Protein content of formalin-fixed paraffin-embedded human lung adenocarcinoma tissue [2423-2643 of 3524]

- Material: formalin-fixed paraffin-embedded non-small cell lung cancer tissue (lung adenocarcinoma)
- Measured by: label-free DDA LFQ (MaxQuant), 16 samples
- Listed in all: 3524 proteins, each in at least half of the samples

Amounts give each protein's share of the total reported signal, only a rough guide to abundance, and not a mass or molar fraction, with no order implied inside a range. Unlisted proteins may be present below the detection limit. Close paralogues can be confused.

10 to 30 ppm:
gene	protein id
AAAS	Q9NRG9
ABI3BP	Q7Z7G0
ABR	Q12979
ACACA	Q13085
ACOX3	O15254
ACP2	P11117
ACSS2	Q9NR19
ADAM10	O14672
ADGRE5	P48960
ALG2	Q9H553
ALPL	P05186
AMPD2	Q01433
ANG	P03950
ANO10	Q9NW15
AP3M1	Q9Y2T2
AP3S1	Q92572
APOBR	Q0VD83
ARAP1	Q96P48
ARFGAP3	Q9NP61
ARHGAP18	Q8N392
ARHGAP4	P98171
ARL8A	Q96BM9
ARMT1	Q9H993
ASPN	Q9BXN1
ATP5MK	Q96IX5
ATP6V0A1	Q93050
ATXN10	Q9UBB4
BAIAP2	Q9UQB8
BCAT1	P54687
BCCIP	Q9P287
BIN2	Q9UBW5
C16orf89	Q6UX73
CA4	P22748
CARM1	Q86X55
CASK	O14936
CASP3	P42574
CBX5	P45973
CD81	P60033
CDC42BPB	Q9Y5S2
CDK1	P06493
CELF2	O95319
CLIP1	P30622
COA3	Q9Y2R0
COG4	Q9H9E3
COG5	Q9UP83
COL2A1	P02458
COL5A2	P05997
COMMD3	Q9UBI1
COMMD9	Q9P000
COPG2	Q9UBF2
COPS7A	Q9UBW8
COPS7B	Q9H9Q2
COQ9	O75208
CRAT	P43155
CREB1	P16220
CSNK2A2	P19784
CTBP2	P56545
CUL2	Q13617
CUL5	Q93034
CYBC1	Q9BQA9
DDX39A	O00148
DNAJC10	Q8IXB1
DNAJC7	Q99615
DNAJC9	Q8WXX5
DNASE2	O00115
DR1	Q01658
DTX3L	Q8TDB6
ECHDC3	Q96DC8
ECI2	O75521
EGFR	P00533
EHHADH	Q08426
ELOVL1	Q9BW60
EPB41L3	A8K968
EXOC2	Q96KP1
FIP1L1	Q6UN15
FNTA	P49354
GAPVD1	Q14C86
GBA1	P04062
GBF1	Q92538
GCHFR	P30047
GHITM	Q9H3K2
GIPC1	O14908
GK/GK3	P32189
GLTP	Q9NZD2
GOLPH3	Q9H4A6
GSTM2	P28161
GYS1	P13807
HNRNPLL	Q8WVV9
HPGD	P15428
HTRA2	O43464
IGF2R	P11717
IGHD	P01880
IGHV1-2	P23083
IGKV1D-39/IGKV1-39	P04432
ITGA5	P08648
ITGAX	P20702
ITIH3	Q06033
KIF13B	Q9NQT8
KLC4	Q9NSK0
KPNA3	O00505
LIMCH1	Q9UPQ0
LIPA	P38571
LMOD1	P29536
LNPEP	Q9UIQ6
LPCAT3	Q6P1A2
LSR	Q86X29
LSS	P48449
LYPLAL1	Q5VWZ2
MAL2	Q969L2
MAN2A1	Q16706
MAP2K3	P46734
MIA2	Q96PC5
MMS19	Q96T76
MRI1	Q9BV20
MRPS7	Q9Y2R9
MTARC2	Q969Z3
MTOR	P42345
MTX2	O75431
MX2	P20592
NAA10	P41227
NAGA	P17050
NAGLU	P54802
NAPG	Q99747
NCBP1	Q09161
NDRG2	Q9UN36
NDUFA2	O43678
NDUFB11	Q9NX14
NDUFB5	O43674
NDUFC2	O95298
NDUFS4	O43181
NDUFS5	O43920
NEBL	O76041
NECAP2	Q9NVZ3
NEK9	Q8TD19
NFS1	Q9Y697
NIF3L1	Q9GZT8
NT5DC1	Q5TFE4
NUDCD2	Q8WVJ2
NUP107	P57740
NUP35	Q8NFH5
OLFML1	Q6UWY5
OLFML3	Q9NRN5
OPTN	Q96CV9
PADI4	Q9UM07
PARP14	Q460N5
PAXX	Q9BUH6
PBDC1	Q9BVG4
PDLIM4	P50479
PES1	O00541
PEX11B	O96011
PFDN4	Q9NQP4
PGM2L1	Q6PCE3
PHYHD1	Q5SRE7
PLBD2	Q8NHP8
PLGRKT	Q9HBL7
POGLUT3	Q7Z4H8
POLR2E	P19388
PPIF	P30405
PPIH	O43447
PPP1R13L	Q8WUF5
PPP1R18	Q6NYC8
PPP1R2/PPP1R2B	P41236
PPP1R8	Q12972
PPP4R1	Q8TF05
PROS1	P07225
PRP4K	Q13523
PRRC2C	Q9Y520
PRX	Q9BXM0
PTER	Q96BW5
PTK2	Q05397
PTPN23	Q9H3S7
PXDN	Q92626
QKI	Q96PU8
QNG1	Q5T6V5
QPRT	Q15274
RAB13	P51153
RAB31	Q13636
RAB3D	O95716
RAD21	O60216
RANBP3	Q9H6Z4
RAP1GDS1	P52306
RBBP9	O75884
REXO2	Q9Y3B8
RIDA	P52758
RNPS1	Q15287
RRM2B	Q7LG56
SCRN2	Q96FV2
SCYL1	Q96KG9
SEC11C	Q9BY50
SH3PXD2B	A1X283
SLC1A5	Q15758
SLC44A2	Q8IWA5
SNX18	Q96RF0
SNX27	Q96L92
SRRM1	Q8IYB3
SSH3	Q8TE77
STEAP4	Q687X5
STK10	O94804
STXBP3	O00186
SYNE1	Q8NF91
TCEAL3/TCEAL5/TCEAL6	Q969E4
TIGAR	Q9NQ88
TIMP3	P35625
TIPRL	O75663
TMED3	Q9Y3Q3
TMEM30A	Q9NV96
TNFAIP8	O95379
TNPO3	Q9Y5L0
TOMM20	Q15388
TP53RK	Q96S44
TRIP6	Q15654
UCHL5	Q9Y5K5
UNC13D	Q70J99
VPS45	Q9NRW7
VPS4A	Q9UN37
WASHC4	Q2M389
WDR11	Q9BZH6
WDR5	P61964
WFS1	O76024
WNK1	Q9H4A3
ZFR	Q96KR1